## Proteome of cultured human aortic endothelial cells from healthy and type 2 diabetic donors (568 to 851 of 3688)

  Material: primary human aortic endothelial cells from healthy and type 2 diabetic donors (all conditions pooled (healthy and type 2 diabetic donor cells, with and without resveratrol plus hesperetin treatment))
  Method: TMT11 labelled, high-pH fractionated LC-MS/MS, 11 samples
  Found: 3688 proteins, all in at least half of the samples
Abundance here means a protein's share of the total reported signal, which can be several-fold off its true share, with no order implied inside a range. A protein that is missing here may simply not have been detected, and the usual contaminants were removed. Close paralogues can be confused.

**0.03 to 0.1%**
gene_name,name
AK1,Adenylate kinase isoenzyme 1
ALDH7A1,Alpha-aminoadipic semialdehyde dehydrogenase
ATP5F1C,"ATP synthase F(1) complex subunit gamma, mitochondrial"
CACYBP,Calcyclin-binding protein
CD63,CD63 antigen
CNDP2,Cytosolic non-specific dipeptidase
CORO1B,Coronin-1B
DPYSL3,Dihydropyrimidinase-related protein 3
DYNC1I2,Cytoplasmic dynein 1 intermediate chain 2
ECHS1,"Enoyl-CoA hydratase, mitochondrial"
EIF2S1,Eukaryotic translation initiation factor 2 subunit 1
EIF4H,Eukaryotic translation initiation factor 4H
ETFB,Electron transfer flavoprotein subunit beta
HSD17B12,Very-long-chain 3-oxoacyl-CoA reductase
IPO7,Importin-7
IPO9,Importin-9
ITGA6,Integrin alpha-6
ITPR3,"Inositol 1,4,5-trisphosphate-gated calcium channel ITPR3"
LSS,Lanosterol synthase
MMRN2,Multimerin-2
NAP1L1,Nucleosome assembly protein 1-like 1
NUCB2,Nucleobindin-2
PGM2,Phosphopentomutase
PRKAR1A,cAMP-dependent protein kinase type I-alpha regulatory subunit
PSMB1,Proteasome subunit beta type-1
PSMC3,26S proteasome regulatory subunit 6A
PSMC5,26S proteasome regulatory subunit 8
PUF60,Poly(U)-binding-splicing factor PUF60
RPS21,Small ribosomal subunit protein eS21
SERPINB6,Serpin B6
STT3A,Dolichyl-diphosphooligosaccharide--protein glycosyltransferase subunit STT3A
TUBA1B,Tubulin alpha-1B chain

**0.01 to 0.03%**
gene,protein
ACACA,Acetyl-CoA carboxylase 1
ACO1,Cytoplasmic aconitate hydratase
ACOT9,"Acyl-coenzyme A thioesterase 9, mitochondrial"
ACSL3,Fatty acid CoA ligase Acsl3
ACTR1A,Alpha-centractin
ADSS2,Adenylosuccinate synthetase isozyme 2
AFDN,Afadin
AGPS,"Alkyldihydroxyacetonephosphate synthase, peroxisomal"
AHSA1,Activator of 90 kDa heat shock protein ATPase homolog 1
AK2,"Adenylate kinase 2, mitochondrial"
AK3,"GTP:AMP phosphotransferase AK3, mitochondrial"
AKR1A1,Aldo-keto reductase family 1 member A1
ALDH9A1,4-trimethylaminobutyraldehyde dehydrogenase
AP1G1,AP-1 complex subunit gamma-1
AP2M1,AP-2 complex subunit mu
AP3B1,AP-3 complex subunit beta-1
AP3D1,AP-3 complex subunit delta-1
APEX1,DNA repair nuclease/redox regulator APEX1
APRT,Adenine phosphoribosyltransferase
ARPC3,Actin-related protein 2/3 complex subunit 3
ARPC5L,Actin-related protein 2/3 complex subunit 5-like protein
ASPH,Aspartyl/asparaginyl beta-hydroxylase
ATP2B4,Plasma membrane calcium-transporting ATPase 4
ATP5IF1,"ATPase inhibitor, mitochondrial"
ATP5PB,"ATP synthase peripheral stalk subunit b, mitochondrial"
ATP6V1E1,V-type proton ATPase subunit E 1
BCAP29,B-cell receptor-associated protein 29
BLMH,Bleomycin hydrolase
C1QBP,"Complement component 1 Q subcomponent-binding protein, mitochondrial"
CAD,Multifunctional protein CAD
CAPNS1,Calpain small subunit 1
CAPZA2,F-actin-capping protein subunit alpha-2
CBX3,Chromobox protein homolog 3
CCAR2,Cell cycle and apoptosis regulator protein 2
CCN2,CCN family member 2
CD93,Complement component C1q receptor
CPNE3,Copine-3
CSDE1,Cold shock domain-containing protein E1
CTPS1,CTP synthase 1
CYFIP1,Cytoplasmic FMR1-interacting protein 1
DDAH2,Putative hydrolase DDAH2
DDX46,Probable ATP-dependent RNA helicase DDX46
DECR1,"2,4-dienoyl-CoA reductase [(3E)-enoyl-CoA-producing], mitochondrial"
DHX15,ATP-dependent RNA helicase DHX15
DIAPH1,Protein diaphanous homolog 1
DNAJB11,DnaJ homolog subfamily B member 11
DNAJB4,DnaJ homolog subfamily B member 4
DNAJC8,DnaJ homolog subfamily C member 8
DNM2,Dynamin-2
DPP3,Dipeptidyl peptidase 3
DYNLL1,"Dynein light chain 1, cytoplasmic"
EDF1,Endothelial differentiation-related factor 1
EFHD2,EF-hand domain-containing protein D2
EFTUD2,116 kDa U5 small nuclear ribonucleoprotein component
EHD1,EH domain-containing protein 1
EIF2S2,Eukaryotic translation initiation factor 2 subunit 2
EIF3G,Eukaryotic translation initiation factor 3 subunit G
EIF3H,Eukaryotic translation initiation factor 3 subunit H
EIF3J,Eukaryotic translation initiation factor 3 subunit J
EIF4G2,Eukaryotic translation initiation factor 4 gamma 2
ERAP1,Endoplasmic reticulum aminopeptidase 1
ERLIN2,Erlin-2
ERO1A,ERO1-like protein alpha
ESD,S-formylglutathione hydrolase
FARSB,Phenylalanine--tRNA ligase beta subunit
FBLIM1,Filamin-binding LIM protein 1
FHL1,Four and a half LIM domains protein 1
FHL2,Four and a half LIM domains protein 2
FKBP10,Peptidyl-prolyl cis-trans isomerase FKBP10
FKBP1A,Peptidyl-prolyl cis-trans isomerase FKBP1A
FKBP5,Peptidyl-prolyl cis-trans isomerase FKBP5
FXR1,RNA-binding protein FXR1
GBA1,Lysosomal acid glucosylceramidase
GIMAP8,GTPase IMAP family member 8
GLG1,Golgi apparatus protein 1
GLO1,Lactoylglutathione lyase
GLOD4,Glyoxalase domain-containing protein 4
GNAS,Guanine nucleotide-binding protein G(s) subunit alpha isoforms short
GNS,N-acetylglucosamine-6-sulfatase
GORASP2,Golgi reassembly-stacking protein 2
GPX1,Glutathione peroxidase 1
GRHPR,Glyoxylate reductase/hydroxypyruvate reductase
GSPT1,Eukaryotic peptide chain release factor GTP-binding subunit ERF3A
GSR,"Glutathione reductase, mitochondrial"
H1-3,Histone H1.3
HARS1,"Histidine--tRNA ligase, cytoplasmic"
HCLS1,Hematopoietic lineage cell-specific protein
HIP1R,Huntingtin-interacting protein 1-related protein
HM13,Signal peptide peptidase
HNRNPDL,Heterogeneous nuclear ribonucleoprotein D-like
HNRNPF,Heterogeneous nuclear ribonucleoprotein F
HP1BP3,Heterochromatin protein 1-binding protein 3
HSD17B10,3-hydroxyacyl-CoA dehydrogenase type-2
HUWE1,E3 ubiquitin-protein ligase HUWE1
IARS2,"Isoleucine--tRNA ligase, mitochondrial"
IDH3A,"Isocitrate dehydrogenase [NAD] subunit alpha, mitochondrial"
IGF2R,Cation-independent mannose-6-phosphate receptor
IKBIP,Inhibitor of nuclear factor kappa-B kinase-interacting protein
ILF2,Interleukin enhancer-binding factor 2
ILK,Scaffold protein ILK
INF2,Inverted formin-2
LAMP2,Lysosome-associated membrane glycoprotein 2
LETM1,Mitochondrial proton/calcium exchanger protein
LGALS3,Galectin-3
LMAN1,Protein ERGIC-53
LONP1,"Lon protease homolog, mitochondrial"
LRRFIP1,Leucine-rich repeat flightless-interacting protein 1
MAGED2,Melanoma-associated antigen D2
MAN2C1,Alpha-mannosidase 2C1
MANF,Mesencephalic astrocyte-derived neurotrophic factor
MMP14,Matrix metalloproteinase-14
MNS1,Meiosis-specific nuclear structural protein 1
MOGS,Mannosyl-oligosaccharide glucosidase
MTDH,Protein LYRIC
MYO1D,Unconventional myosin-Id
MYO1E,Unconventional myosin-Ie
NAA15,"N-alpha-acetyltransferase 15, NatA auxiliary subunit"
NACA,Nascent polypeptide-associated complex subunit alpha
NANS,N-acetylneuraminate-9-phosphate synthase
NARS1,"Asparagine--tRNA ligase, cytoplasmic"
NNMT,Nicotinamide N-methyltransferase
NSF,Vesicle-fusing ATPase
NSFL1C,NSFL1 cofactor p47
NTN4,Netrin-4
OLA1,Obg-like ATPase 1
OTUB1,Ubiquitin thioesterase OTUB1
OXCT1,"Succinyl-CoA:3-ketoacid coenzyme A transferase 1, mitochondrial"
P3H1,Prolyl 3-hydroxylase 1
P4HA1,Prolyl 4-hydroxylase subunit alpha-1
PAICS,Bifunctional phosphoribosylaminoimidazole carboxylase/phosphoribosylaminoimidazole succinocarboxamide synthetase
PAK2,Serine/threonine-protein kinase PAK 2
PALMD,Palmdelphin
PCBP1,Poly(rC)-binding protein 1
PCMT1,Protein-L-isoaspartate(D-aspartate) O-methyltransferase
PCNA,Proliferating cell nuclear antigen
PDAP1,28 kDa heat- and acid-stable phosphoprotein
PEA15,Astrocytic phosphoprotein PEA-15
PFKL,"ATP-dependent 6-phosphofructokinase, liver type"
PGLS,6-phosphogluconolactonase
PGM3,Phosphoacetylglucosamine mutase
PHB2,Prohibitin-2
PHPT1,14 kDa phosphohistidine phosphatase
PLIN3,Perilipin-3
PLOD2,"Procollagen-lysine,2-oxoglutarate 5-dioxygenase 2"
PLOD3,Multifunctional procollagen lysine hydroxylase and glycosyltransferase LH3
PODXL,Podocalyxin
PPP1R12A,Protein phosphatase 1 regulatory subunit 12A
PPP1R18,Phostensin
PPP5C,Serine/threonine-protein phosphatase 5
PREP,Prolyl endopeptidase
PRPF8,Pre-mRNA-processing-splicing factor 8
PSMA2,Proteasome subunit alpha type-2
PSMA5,Proteasome subunit alpha type-5
PSMB5,Proteasome subunit beta type-5
PSMB7,Proteasome subunit beta type-7
PSMC6,26S proteasome regulatory subunit 10B
PSMD12,26S proteasome non-ATPase regulatory subunit 12
PSMD6,26S proteasome non-ATPase regulatory subunit 6
PSMD7,26S proteasome non-ATPase regulatory subunit 7
PTGR1,Prostaglandin reductase 1
PTPRB,Receptor-type tyrosine-protein phosphatase beta
RAB10,Ras-related protein Rab-10
RAB13,Ras-related protein Rab-13
RAB14,Ras-related protein Rab-14
RAB1B,Ras-related protein Rab-1B
RAD23B,UV excision repair protein RAD23 homolog B
RAI14,Ankycorbin
RANBP1,Ran-specific GTPase-activating protein
RCC2,Protein RCC2
RCN3,Reticulocalbin-3
RECQL,ATP-dependent DNA helicase Q1
REEP5,Receptor expression-enhancing protein 5
RER1,Protein RER1
RO60,RNA-binding protein RO60
ROCK2,Rho-associated protein kinase 2
RPL30,Large ribosomal subunit protein eL30
RPL36,Large ribosomal subunit protein eL36
RPL36A,Large ribosomal subunit protein eL42
RPL37A,Large ribosomal subunit protein eL43
RPS14,Small ribosomal subunit protein uS11
RPS20,Small ribosomal subunit protein uS10
RPS28,Small ribosomal subunit protein eS28
RRM1,Ribonucleoside-diphosphate reductase large subunit
RTCB,RNA-splicing ligase RtcB homolog
RTRAF,"RNA transcription, translation and transport factor protein"
RUVBL1,RuvB-like 1
RUVBL2,RuvB-like 2
SAE1,SUMO-activating enzyme subunit 1
SARS1,"Serine--tRNA ligase, cytoplasmic"
SBDS,Ribosome maturation protein SBDS
SDHA,"Succinate dehydrogenase [ubiquinone] flavoprotein subunit, mitochondrial"
SDHB,"Succinate dehydrogenase [ubiquinone] iron-sulfur subunit, mitochondrial"
SEC13,Protein SEC13 homolog
SEC22B,Vesicle-trafficking protein SEC22b
SEPTIN11,Septin-11
SEPTIN9,Septin-9
SERPINB1,Leukocyte elastase inhibitor
SERPINB9,Serpin B9
SF3A1,Splicing factor 3A subunit 1
SF3B1,Splicing factor 3B subunit 1
SF3B2,Splicing factor 3B subunit 2
SF3B3,Splicing factor 3B subunit 3
SH3BGRL,Adapter SH3BGRL
SH3GLB1,Endophilin-B1
SLC12A2,Solute carrier family 12 member 2
SLC25A5,ADP/ATP translocase 2
SLK,STE20-like serine/threonine-protein kinase
SNCA,Alpha-synuclein
SNRNP200,U5 small nuclear ribonucleoprotein 200 kDa helicase
SNRNP70,U1 small nuclear ribonucleoprotein 70 kDa
SNRPA,U1 small nuclear ribonucleoprotein A
SNRPD2,Small nuclear ribonucleoprotein Sm D2
SNX3,Sorting nexin-3
SPARC,SPARC
SPART,Spartin
SPCS2,Signal peptidase complex subunit 2
SRP68,Signal recognition particle subunit SRP68
SRP72,Signal recognition particle subunit SRP72
SRRT,Serrate RNA effector molecule homolog
SRSF2,Serine/arginine-rich splicing factor 2
SSBP1,"Single-stranded DNA-binding protein, mitochondrial"
STRAP,Serine-threonine kinase receptor-associated protein
SUCLG1,"Succinate--CoA ligase [ADP/GDP-forming] subunit alpha, mitochondrial"
SUCLG2,"Succinate--CoA ligase [GDP-forming] subunit beta, mitochondrial"
SUGT1,Protein SGT1 homolog
TBC1D4,TBC1 domain family member 4
TBCA,Tubulin-specific chaperone A
THRAP3,Thyroid hormone receptor-associated protein 3
TICAM2/TMED7,TIR domain-containing adapter molecule 2
TJP1,Tight junction protein 1
TMED2,Transmembrane emp24 domain-containing protein 2
TMEM43,Transmembrane protein 43
TMOD3,Tropomodulin-3
TMX3,Protein disulfide-isomerase TMX3
TNKS1BP1,182 kDa tankyrase-1-binding protein
TNPO1,Transportin-1
TP53I3,Quinone oxidoreductase PIG3
TPD52L2,Tumor protein D54
TSN,Translin
UBAP2L,Ubiquitin-associated protein 2-like
UBE2V1,Ubiquitin-conjugating enzyme E2 variant 1
UFL1,E3 UFM1-protein ligase 1
UQCRC2,"Cytochrome b-c1 complex subunit 2, mitochondrial"
USO1,General vesicular transport factor p115
VAPA,Vesicle-associated membrane protein-associated protein A
VASP,Vasodilator-stimulated phosphoprotein
VDAC1,Non-selective voltage-gated ion channel VDAC1
VPS13C,Intermembrane lipid transfer protein VPS13C
VPS26A,Vacuolar protein sorting-associated protein 26A
VPS29,Vacuolar protein sorting-associated protein 29
XPNPEP1,Xaa-Pro aminopeptidase 1
YIPF5,Protein YIPF5